Title: Nuclear fusion protein BIK1 (BIK1), Saccharomyces cerevisiae [P11709]

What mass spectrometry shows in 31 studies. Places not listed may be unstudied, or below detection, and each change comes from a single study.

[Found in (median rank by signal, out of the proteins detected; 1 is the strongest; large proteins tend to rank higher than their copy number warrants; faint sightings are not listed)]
- cultured cells	rank 2300 of 3800 (26 studies, middle half 1800 to 2600)

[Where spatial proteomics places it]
- nucleus (UniProt gives cytoplasm and cytoskeleton)	yeast cells

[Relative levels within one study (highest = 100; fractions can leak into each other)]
- fractions of cultured cells: crude membranes 100, whole 63, carbonate-washed membranes 41, ER membranes, Rtn1 immunoisolation 24
- fractions of cultured cells: 78,000 g pellet 100, cytosol 36, 24,000 g pellet 36, 1,000 g pellet 32, down to 6,000 g pellet 18

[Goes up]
- prior heat shock vs no heat shock, 1 h glucose starvation — haploid Saccharomyces cerevisiae cells grown in SCD medium — 1.7x (n=4)

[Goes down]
- Zeocin vs untreated, in wild-type cells — chromatin fraction of alpha-factor G1-arrested Saccharomyces cerevisiae cells — 2.2x (n=3)

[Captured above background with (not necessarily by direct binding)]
- Lsm1-TAP pull-down vs total extract — TAP-tag purifications from Saccharomyces cerevisiae cells vs total protein extract of Saccharomyces cerevisiae cells — quantified only in Lsm1 pull-down (n=3)

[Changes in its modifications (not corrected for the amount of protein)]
- S117 phosphorylation (P11709): nitrogen starvation vs exponential growth, wild type — Saccharomyces cerevisiae wild-type cells grown in synthetic dextrose complete medium — 1.5x lower (n=6)
- S117 phosphorylation (P11709): starvation vs exponential growth — Saccharomyces cerevisiae BY4741 cells — 2.8x lower (n=2)
- S95 phosphorylation (P11709): nitrogen starvation vs exponential growth, wild type — Saccharomyces cerevisiae wild-type cells grown in synthetic dextrose complete medium — 1.9x lower (n=6)